Title: NCU02520, Thioredoxin, Neurospora crassa

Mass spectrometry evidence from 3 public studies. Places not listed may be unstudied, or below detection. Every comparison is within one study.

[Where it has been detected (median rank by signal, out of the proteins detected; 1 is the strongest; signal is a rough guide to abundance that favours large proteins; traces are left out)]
conidia; rank 1000 of 3600 (1 study)
cultured cells; rank 1200 of 3200 (2 studies, 960 to 1400)
mycelium; rank 1300 of 3600 (1 study)